Title: Solute carrier family 2, facilitated glucose transporter member 2 (SLC2A2), Homo sapiens [P11168]

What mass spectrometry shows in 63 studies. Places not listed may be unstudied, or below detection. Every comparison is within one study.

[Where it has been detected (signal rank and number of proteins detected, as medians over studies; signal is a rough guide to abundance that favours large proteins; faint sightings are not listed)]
hepatocytes | #440 of 3500 (7 studies, 330 to 1100)
liver | #530 of 4700 (20 studies, middle half 330 to 670)
primary hepatocytes | #770 of 4900 (3 studies, 380 to 810)
jejunal enterocytes | #920 of 6200 (1 study)
metastatic pancreatic ductal adenocarcinoma tumor | #1100 of 7000 (1 study)
hepatocyte spheroids | #780 of 3200 (3 studies, 570 to 1300)
tonsil | #670 of 2200 (1 study)
liver spheroids | #880 of 3700 (2 studies, 690 to 1100)
jejunal mucosa | #1200 of 6400 (1 study)
seminal vesicle | #680 of 1800 (1 study)
bile | #880 of 2000 (2 studies, 680 to 1100)
duodenum | #880 of 1500 (1 study)
intestine | #1100 of 2200 (1 study)
bile duct | #1700 of 4600 (1 study)
kidney cortex | #1900 of 4600 (2 studies, 1700 to 2100)
kidney tubules | #2000 of 5000 (1 study)
anus | #1600 of 2600 (1 study)
kidney | #2100 of 4200 (4 studies, 1900 to 2800)
adrenal gland | #1900 of 3600 (1 study)
pancreas | #2700 of 6200 (1 study)
HepG2 cells | #3300 of 7400 (12 studies, middle half 2600 to 3500)
kidney tubulointerstitium | #3300 of 6800 (1 study)
liver metastasis | #3800 of 7000 (1 study)
renal proximal tubular epithelial cells | #4100 of 6400 (1 study)
renal proximal tubular epithelial cells (Homo sapiens with BK polyomavirus) | #4100 of 6400 (1 study)

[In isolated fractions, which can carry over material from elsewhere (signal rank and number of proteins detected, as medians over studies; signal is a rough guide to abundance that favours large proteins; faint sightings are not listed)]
liver, microsomes | #140 of 3800 (1 study)
liver, low-speed pellet | #200 of 3600 (1 study)
liver, RIPA-insoluble fraction | #340 of 1600 (1 study)
liver, RIPA-soluble fraction | #440 of 2200 (1 study)

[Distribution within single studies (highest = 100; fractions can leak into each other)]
hepatocytes 100, Kupffer cells 12

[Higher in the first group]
3D spheroids of primary human hepatocytes; serum-free substitute vs fetal bovine serum at seeding, 3 weeks culture: 2.3-fold (n=4)
human jejunal enteroids derived from adult stem cells; apical-out suspension culture vs Matrigel culture, both in differentiation medium for 6 days: 14-fold (n=4)
fresh-frozen tumour tissue from patients with liver or bile duct cancers; hepatocellular carcinoma vs intrahepatic cholangiocarcinoma on normal liver: 6.1-fold (n=6)

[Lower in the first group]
extracellular vesicles isolated from human amniotic fluid; term vs second trimester gestation: 3-fold (n=6)
liver tissue from patients with hepatocellular carcinoma; hepatocellular carcinoma tumor vs adjacent non-tumor tissue: 3.5-fold (n=124)
formalin-fixed paraffin-embedded liver tissue from patients with hepatocellular carcinoma; lymphocyte-rich hepatocellular carcinoma vs adjacent normal tissue: 2.8-fold (n=13)
immune cell-depleted cell pellets (tumor, hepatocyte and stromal cells) from liver tissue of patients with hepatocellular carcinoma; hepatocellular carcinoma tumor vs adjacent non-tumorous liver: 2.4-fold (n=29)
RIPA-soluble protein fraction of human liver tissue; severe alcohol-related hepatitis vs healthy liver: 32-fold (n=11)
RIPA-soluble protein fraction of human liver tissue; alcohol-related cirrhosis vs healthy liver: 4.9-fold (n=11)
RIPA-soluble protein fraction of human liver tissue; severe alcohol-related hepatitis vs alcohol-related cirrhosis: 5.2-fold (n=12)
RIPA-insoluble protein fraction of human liver tissue; severe alcohol-related hepatitis vs healthy liver: 12-fold (n=11)
RIPA-insoluble protein fraction of human liver tissue; severe alcohol-related hepatitis vs alcohol-related cirrhosis: 5.8-fold (n=11)

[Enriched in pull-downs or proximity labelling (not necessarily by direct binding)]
anti-FLAG pull-downs from human Huh7 cells expressing FLAG-tagged dengue virus envelope protein; wild-type envelope pull-down vs control pull-down: 11-fold (n=3)
anti-FLAG pull-downs from human Huh7 cells expressing FLAG-tagged dengue virus envelope protein; E273T envelope pull-down vs control pull-down: 11-fold (n=3)

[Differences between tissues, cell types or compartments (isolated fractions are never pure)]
Homo sapiens; hepatic stellate cells vs hepatocytes: quantified only in Hepatocytes (n=3)
Homo sapiens; liver sinusoidal endothelial cells vs hepatocytes: quantified only in Hepatocytes (n=3)